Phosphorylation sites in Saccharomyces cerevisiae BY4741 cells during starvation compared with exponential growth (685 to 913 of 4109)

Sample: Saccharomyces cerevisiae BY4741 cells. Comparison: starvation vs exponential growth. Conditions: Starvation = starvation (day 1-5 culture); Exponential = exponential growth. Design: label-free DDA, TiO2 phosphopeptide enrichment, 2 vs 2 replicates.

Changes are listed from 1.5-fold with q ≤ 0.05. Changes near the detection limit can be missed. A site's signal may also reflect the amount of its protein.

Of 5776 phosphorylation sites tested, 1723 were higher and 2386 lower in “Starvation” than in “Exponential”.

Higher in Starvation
  SSD1 S40, Protein SSD1 [P24276] [14-fold]
  LST4 S531, Protein LST4 [P34239] [14-fold]
  CRN1 T575, Coronin-like protein [Q06440] [14-fold]
  SEG1 S217, Eisosome protein SEG1 [Q04279] [14-fold]
  ARG82 S306, Inositol polyphosphate multikinase [P07250] [14-fold]
  RGD1 S345, RHO GTPase-activating protein RGD1 [P38339] [14-fold]
  TPS3 S267, Trehalose synthase complex regulatory subunit TPS3 [P38426] [14-fold]
  SLA2 T286, Protein SLA2 [P33338] [14-fold]
  NSR1 T412, Nuclear localization sequence-binding protein [P27476] [14-fold]
  NOT3 S348, General negative regulator of transcription subunit 3 [P06102] [14-fold]
  ZRC1 S415, Vacuolar zinc transporter ZRC1 [P20107] [14-fold]
  ARG82 S97, Inositol polyphosphate multikinase [P07250] [14-fold]
  OLA1 S116, Obg-like ATPase 1 [P38219] [14-fold]
  NET1 S437, Nucleolar protein NET1 [P47035] [14-fold]
  XRN1 S1505, 5'-3' exoribonuclease 1 [P22147] [14-fold]
  YDL199C S680, Putative metabolite transport protein YDL199C [Q12407] [13-fold]
  NUP100 T776, Nucleoporin NUP100/NSP100 [Q02629] [13-fold]
  CTR1 S332, Copper transport protein CTR1 [P49573] [13-fold]
  REB1 S364, DNA-binding protein REB1 [P21538] [13-fold]
  COY1 T556, Protein CASP [P34237] [13-fold]
  DIG1 S66, Down-regulator of invasive growth 1 [Q03063] [13-fold]
  NET1 S561, Nucleolar protein NET1 [P47035] [13-fold]
  HOS3 S656, Histone deacetylase HOS3 [Q02959] [13-fold]
  AIM21 S256, Altered inheritance of mitochondria protein 21 [P40563] [13-fold]
  TSL1 S155, Trehalose synthase complex regulatory subunit TSL1 [P38427] [13-fold]
  ARP4 T338, Actin-related protein 4 [P80428] [13-fold]
  XRN1 S1307, 5'-3' exoribonuclease 1 [P22147] [13-fold]
  MSN2 S432, Zinc finger protein MSN2 [P33748] [13-fold]
  NMA1 S117, Nicotinamide/nicotinic acid mononucleotide adenylyltransferase 1 [Q06178] [13-fold]
  KCS1 S150, Inositol hexakisphosphate kinase 1 [Q12494] [13-fold]
  KEL3 S610, Kelch repeat-containing protein 3 [Q08979] [13-fold]
  TIF4632 S845, Eukaryotic initiation factor 4F subunit p130 [P39936] [13-fold]
  STE4 T320, Guanine nucleotide-binding protein subunit beta [P18851] [13-fold]
  IES1 S574, Ino eighty subunit 1 [P43579] [13-fold]
  KIN1 S23, Serine/threonine protein kinase KIN1 [P13185] [13-fold]
  ARC35 T155, Actin-related protein 2/3 complex subunit 2 [P53731] [13-fold]
  HOM3 S344, Aspartokinase [P10869] [13-fold]
  EIS1 S829, Eisosome protein 1 [Q05050] [12-fold]
  ATG9 S787, Autophagy-related protein 9 [Q12142] [12-fold]
  PAT1 S255, Deadenylation-dependent mRNA-decapping factor PAT1 [P25644] [12-fold]
  RNR4 S332, Ribonucleoside-diphosphate reductase small chain 2 [P49723] [12-fold]
  HSP42 S215, Heat shock protein 42 [Q12329] [12-fold]
  MLC1 S57, Myosin light chain 1 [P53141] [12-fold]
  SYH1 S717, SMY2 homolog 2 [Q02875] [12-fold]
  TEF1 T38, Elongation factor 1-alpha [P02994] [12-fold]
  KIN1 S663, Serine/threonine protein kinase KIN1 [P13185] [12-fold]
  CMK1 S420, Calcium/calmodulin-dependent protein kinase I [P27466] [12-fold]
  KIN1 S521, Serine/threonine protein kinase KIN1 [P13185] [12-fold]
  YNL115C T246, Uncharacterized vacuolar membrane protein YNL115C [P53925] [12-fold]
  TDA1 S449, Serine/threonine-protein kinase TDA1 [Q03533] [12-fold]
  GLO3 S216, ADP-ribosylation factor GTPase-activating protein GLO3 [P38682] [12-fold]
  PTK2 S778, Serine/threonine-protein kinase PTK2/STK2 [P47116] [12-fold]
  PAN1 S1253, Actin cytoskeleton-regulatory complex protein PAN1 [P32521] [12-fold]
  ARE2 S176, Sterol O-acyltransferase 2 [P53629] [12-fold]
  PPZ1 S99, Serine/threonine-protein phosphatase PP-Z1 [P26570] [12-fold]
  PSA1 S349, Mannose-1-phosphate guanyltransferase [P41940] [12-fold]
  RDI1 S40, Rho GDP-dissociation inhibitor [Q12434] [12-fold]
  SSK1 S587, Osmolarity two-component system protein SSK1 [Q07084] [12-fold]
  GFA1 S238, Glutamine--fructose-6-phosphate aminotransferase [isomerizing] [P14742] [12-fold]
  YDL199C T86, Putative metabolite transport protein YDL199C [Q12407] [12-fold]
  HSP42 S214, Heat shock protein 42 [Q12329] [12-fold]
  MAM3 S578, Protein MAM3 [Q12296] [12-fold]
  RPS1B T254, Small ribosomal subunit protein eS1B [P23248] [12-fold]
  MRH1 S299, Protein MRH1 [Q12117] [12-fold]
  RNR4 S330, Ribonucleoside-diphosphate reductase small chain 2 [P49723] [12-fold]
  LSP1 S37, Sphingolipid long chain base-responsive protein LSP1 [Q12230] [12-fold]
  EAF3 S132, Chromatin modification-related protein EAF3 [Q12432] [12-fold]
  SEC9 S192, Protein transport protein SEC9 [P40357] [12-fold]
  AIM21 S206, Altered inheritance of mitochondria protein 21 [P40563] [11-fold]
  TCB3 S89, Tricalbin-3 [Q03640] [11-fold]
  CDC19 S22, Pyruvate kinase 1 [P00549] [11-fold]
  HBT1 S962, Protein HBT1 [Q07653] [11-fold]
  SHM2 S15, Serine hydroxymethyltransferase, cytosolic [P37291] [11-fold]
  YRO2 S297, Protein YRO2 [P38079] [11-fold]
  TY1B-PR3 T422, Transposon Ty1-PR3 Gag-Pol polyprotein [P0C2J1] [11-fold]
  ENT4 S163, Epsin-4 [Q07872] [11-fold]

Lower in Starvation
  MSN4 S537, Zinc finger protein MSN4 [P33749] [11-fold]
  CCC1 S53, Protein CCC1 [P47818] [11-fold]
  KKQ8 S21, Probable serine/threonine-protein kinase KKQ8 [P36004] [11-fold]
  AVT4 S88, Vacuolar amino acid transporter 4 [P50944] [11-fold]
  ZRG8 S387, Zinc-regulated protein 8 [P40021] [11-fold]
  PHO4 S243, Phosphate system positive regulatory protein PHO4 [P07270] [11-fold]
  SRB4 S57, Mediator of RNA polymerase II transcription subunit 17 [P32569] [11-fold]
  HAL5 S64, Serine/threonine-protein kinase HAL5 [P38970] [11-fold]
  SHS1 S460, Seventh homolog of septin 1 [Q07657] [11-fold]
  YMR124W S649, Uncharacterized protein YMR124W [P39523] [11-fold]
  SKG6 S126, Protein SKG6 [P32900] [11-fold]
  HXT2 S17, High-affinity glucose transporter HXT2 [P23585] [11-fold]
  GPD1 S23, Glycerol-3-phosphate dehydrogenase [NAD(+)] 1 [Q00055] [11-fold]
  RAD9 S315, DNA repair protein RAD9 [P14737] [11-fold]
  PKC1 S623, Protein kinase C-like 1 [P24583] [11-fold]
  SKG6 S219, Protein SKG6 [P32900] [11-fold]
  IGO2 S128, mRNA stability protein IGO2 [Q9P305] [11-fold]
  FPK1 S426, Flippase kinase 1 [P53739] [11-fold]
  ADP1 S659, Probable ATP-dependent permease [P25371] [11-fold]
  SAK1 S966, SNF1-activating kinase 1 [P38990] [11-fold]
  ASK10 S973, Activator of SKN7 protein 10 [P48361] [11-fold]
  NOP4 S247, Nucleolar protein 4 [P37838] [11-fold]
  NUP159 S805, Nucleoporin NUP159 [P40477] [11-fold]
  SPC29 T42, Spindle pole component 29 [P33419] [11-fold]
  ZRT3 S178, Zinc-regulated transporter 3 [P34240] [11-fold]
  DSF2 S395, Protein DSF2 [P38213] [10-fold]
  PTP3 S311, Tyrosine-protein phosphatase 3 [P40048] [10-fold]
  AVT1 S8, Vacuolar amino acid transporter 1 [P47082] [10-fold]
  IST2 S763, Increased sodium tolerance protein 2 [P38250] [10-fold]
  RMT2 S184, Protein arginine N-methyltransferase 2 [Q03305] [10-fold]
  RAD9 S56, DNA repair protein RAD9 [P14737] [10-fold]
  VHC1 S870, Vacuolar cation-chloride cotransporter 1 [P38329] [10-fold]
  BOI2 S28, BEM1-interacting protein 2 [P39969] [10-fold]
  BUD3 S1614, Bud site selection protein 3 [P25558] [10-fold]
  RFA1 S178, Replication factor A protein 1 [P22336] [10-fold]
  TOD6 S280, Transcriptional regulatory protein TOD6 [P34219] [10-fold]
  BCK1 S1061, Serine/threonine-protein kinase BCK1/SLK1/SSP31 [Q01389] [10-fold]
  ELO2 T334, Fatty acid elongase 2 [P25358] [10-fold]
  MOB1 S80, DBF2 kinase activator protein MOB1 [P40484] [10-fold]
  CUE5 T364, Ubiquitin-binding protein CUE5 [Q08412] [10-fold]
  SKG6 S137, Protein SKG6 [P32900] [10-fold]
  ENT1 S328, Epsin-1 [Q12518] [10-fold]
  YNL095C S374, Uncharacterized transporter YNL095C [P53932] [10-fold]
  VID27 S207, Vacuolar import and degradation protein 27 [P40157] [10-fold]
  PIN4 S541, RNA-binding protein PIN4 [P34217] [10-fold]
  YGR130C S347, Uncharacterized protein YGR130C [P53278] [10-fold]
  VTC2 S583, Vacuolar transporter chaperone complex subunit 2 [P43585] [9.9-fold]
  SPC110 T18, Spindle pole body component 110 [P32380] [9.9-fold]
  BUD4 S78 and/or S81, Bud site selection protein 4 [P47136] [9.9-fold]
  GPD1 S27, Glycerol-3-phosphate dehydrogenase [NAD(+)] 1 [Q00055] [9.9-fold]
  POL12 S101, DNA polymerase alpha subunit B [P38121] [9.9-fold]
  VID27 S195, Vacuolar import and degradation protein 27 [P40157] [9.8-fold]
  LTV1 S281, Protein LTV1 [P34078] [9.8-fold]
  LYP1 S79, Lysine-specific permease [P32487] [9.8-fold]
  AKL1 S801, Serine/threonine-protein kinase AKL1 [P38080] [9.8-fold]
  ESF1 S367, Pre-rRNA-processing protein ESF1 [Q06344] [9.8-fold]
  MLP2 S1512, Protein MLP2 [P40457] [9.8-fold]
  NOP19 S165, Nucleolar protein 19 [P53317] [9.8-fold]
  YDR239C S683, Uncharacterized protein YDR239C [Q03780] [9.7-fold]
  NUP2 S165, Nucleoporin NUP2 [P32499] [9.7-fold]
  KIN1 S677, Serine/threonine protein kinase KIN1 [P13185] [9.7-fold]
  SEC4 S204, Ras-related protein SEC4 [P07560] [9.7-fold]
  BUD4 S996, Bud site selection protein 4 [P47136] [9.7-fold]
  FPS1 S175, Glycerol uptake/efflux facilitator protein [P23900] [9.7-fold]
  SMY2 S537, Protein SMY2 [P32909] [9.6-fold]
  STE20 T203, Serine/threonine-protein kinase STE20 [Q03497] [9.6-fold]
  MSH6 S130, DNA mismatch repair protein MSH6 [Q03834] [9.6-fold]
  NOT5 S275, General negative regulator of transcription subunit 5 [Q12514] [9.6-fold]
  TAO3 S2355, Cell morphogenesis protein PAG1 [P40468] [9.6-fold]
  MRS6 S9, Rab proteins geranylgeranyltransferase component A [P32864] [9.6-fold]
  PIB2 S53, Glutamine sensor PIB2 [P53191] [9.5-fold]
  ECM25 S436, Protein ECM25 [P32525] [9.5-fold]
  ASM4 S458, Nucleoporin ASM4 [Q05166] [9.5-fold]
  MCM3 S824, DNA replication licensing factor MCM3 [P24279] [9.5-fold]
  ECM3 S353, Protein ECM3 [Q99252] [9.5-fold]
  HSF1 S545, Heat shock transcription factor [P10961] [9.4-fold]

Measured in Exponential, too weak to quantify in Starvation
  SUM1 S616, Suppressor of mar1-1 protein [P46676] [2/2 replicates]
  NSR1 S127, Nuclear localization sequence-binding protein [P27476] [2/2 replicates]
  ACE2 S80, Metallothionein expression activator [P21192] [2/2 replicates]
  PMA1 S12, Plasma membrane ATPase 1 [P05030] [2/2 replicates]
  FHL1 S184, Pre-rRNA-processing protein FHL1 [P39521] [2/2 replicates]
  TAO3 S985, Cell morphogenesis protein PAG1 [P40468] [2/2 replicates]
  MPP6 S42, M-phase phosphoprotein 6 homolog [P53725] [2/2 replicates]
  MVB12 S94, Multivesicular body sorting factor 12 [P42939] [2/2 replicates]
  YCR023C S321, Major facilitator superfamily domain-containing protein YCR023C [P25351] [2/2 replicates]
  SEC16 S787, COPII coat assembly protein SEC16 [P48415] [2/2 replicates]
  HSL1 S407, Probable serine/threonine-protein kinase HSL1 [P34244] [2/2 replicates]
  AQR1 T28, Probable transporter AQR1 [P53943] [2/2 replicates]
  ORC2 S16, Origin recognition complex subunit 2 [P32833] [2/2 replicates]
  ORC2 S166, Origin recognition complex subunit 2 [P32833] [2/2 replicates]
  AXL2 S754, Axial budding pattern protein 2 [P38928] [2/2 replicates]
  KCC4 S841, Probable serine/threonine-protein kinase KCC4 [P25389] [2/2 replicates]
  ACF4 T49, Assembly-complementing factor 4 [P47129] [2/2 replicates]
  ACE2 S303, Metallothionein expression activator [P21192] [2/2 replicates]
  CDC13 S333 and/or S336, Cell division control protein 13 [P32797] [2/2 replicates]
  ENB1 T4, Siderophore iron transporter ENB1 [Q08299] [2/2 replicates]
  BUD4 S119, Bud site selection protein 4 [P47136] [2/2 replicates]
  ALK1 S303, Serine/threonine-protein kinase Haspin homolog ALK1 [P43633] [2/2 replicates]
  SIF2 T135, SIR4-interacting protein SIF2 [P38262] [2/2 replicates]
  ATO3 S3, Ammonia transport outward protein 3 [Q12359] [2/2 replicates]
  AVT4 S97, Vacuolar amino acid transporter 4 [P50944] [2/2 replicates]
  SPO14 S265, Phospholipase D1 [P36126] [2/2 replicates]
  TCB3 S1373, Tricalbin-3 [Q03640] [2/2 replicates]
  KCC4 S838, Probable serine/threonine-protein kinase KCC4 [P25389] [2/2 replicates]
  KIN4 S460, Serine/threonine-protein kinase KIN4 [Q01919] [2/2 replicates]
  SSD1 S231, Protein SSD1 [P24276] [2/2 replicates]
  STE5 S43, Protein STE5 [P32917] [2/2 replicates]
  PIB2 S6, Glutamine sensor PIB2 [P53191] [2/2 replicates]
  KEL1 S67, Kelch repeat-containing protein 1 [P38853] [2/2 replicates]
  INP52 S1016, Polyphosphatidylinositol phosphatase INP52 [P50942] [2/2 replicates]
  GZF3 S403, Protein GZF3 [P42944] [2/2 replicates]
  AVT3 S55, Vacuolar amino acid transporter 3 [P36062] [2/2 replicates]
  FUI1 T54, Uridine permease [P38196] [2/2 replicates]
  HOS4 T37, Protein HOS4 [P40480] [2/2 replicates]
  TAT1 S80, Valine/tyrosine/tryptophan amino-acid permease 1 [P38085] [2/2 replicates]
  YOL036W S158 and/or S161, Uncharacterized protein YOL036W [Q08206] [2/2 replicates]
  STE20 S502, Serine/threonine-protein kinase STE20 [Q03497] [2/2 replicates]
  UME6 S688 and/or S692, Transcriptional regulatory protein UME6 [P39001] [2/2 replicates]
  TOS7 S255, Uncharacterized membrane protein TOS7 [Q08157] [2/2 replicates]
  GIN4 S389, Serine/threonine-protein kinase GIN4 [Q12263] [2/2 replicates]
  MLF3 S265, Protein MLF3 [P32047] [2/2 replicates]
  ORC2 S20, Origin recognition complex subunit 2 [P32833] [2/2 replicates]
  BUD3 T1504, Bud site selection protein 3 [P25558] [2/2 replicates]
  SLX4 S486, Structure-specific endonuclease subunit SLX4 [Q12098] [2/2 replicates]
  SWI5 S492, Transcriptional factor SWI5 [P08153] [2/2 replicates]
  FUN30 S27, ATP-dependent helicase FUN30 [P31380] [2/2 replicates]
  GLT1 S1604, Glutamate synthase [NADH] [Q12680] [2/2 replicates]
  EXO84 S523, Exocyst complex component EXO84 [P38261] [2/2 replicates]
  NUP60 S89, Nucleoporin NUP60 [P39705] [2/2 replicates]
  MSG5 S135, Tyrosine-protein phosphatase MSG5 [P38590] [2/2 replicates]
  WSC2 S458, Cell wall integrity and stress response component 2 [P53832] [2/2 replicates]
  TPO2 T45, Polyamine transporter 2 [P53283] [2/2 replicates]
  SLI15 S144, Inner centromere protein SLI15 [P38283] [2/2 replicates]
  NET1 S242, Nucleolar protein NET1 [P47035] [2/2 replicates]
  ECM3 T381, Protein ECM3 [Q99252] [2/2 replicates]
  YNL095C S355, Uncharacterized transporter YNL095C [P53932] [2/2 replicates]
  CSA1 S169, CDC5 pindle pole body anchor protein 1 [Q06616] [2/2 replicates]
  MRC1 S215, Mediator of replication checkpoint protein 1 [P25588] [2/2 replicates]
  IRC8 S433, Uncharacterized protein IRC8 [P47046] [2/2 replicates]
  ACE2 S122, Metallothionein expression activator [P21192] [2/2 replicates]
  MSC3 S390, Meiotic sister-chromatid recombination protein 3 [Q05812] [2/2 replicates]
  YTA7 S304, ATPase histone chaperone YTA7 [P40340] [2/2 replicates]
  FLC2 S689, Flavin carrier protein 2 [P39719] [2/2 replicates]
  KAR3 S66, Kinesin-like protein KAR3 [P17119] [2/2 replicates]
  SWI5 T490, Transcriptional factor SWI5 [P08153] [2/2 replicates]
  NET1 S385, Nucleolar protein NET1 [P47035] [2/2 replicates]
  TAO3 S982 and/or S984, Cell morphogenesis protein PAG1 [P40468] [2/2 replicates]
  SLA2 S313, Protein SLA2 [P33338] [2/2 replicates]
  BSP1 S185, F-actin capping regulator BSP1 [Q06604] [2/2 replicates]
  SAM3 T21, S-adenosylmethionine permease SAM3 [Q08986] [2/2 replicates]
  NET1 T297, Nucleolar protein NET1 [P47035] [2/2 replicates]
  UTP8 S148, U3 small nucleolar RNA-associated protein 8 [P53276] [2/2 replicates]
  BYE1 S177, Transcription factor BYE1 [P36106] [2/2 replicates]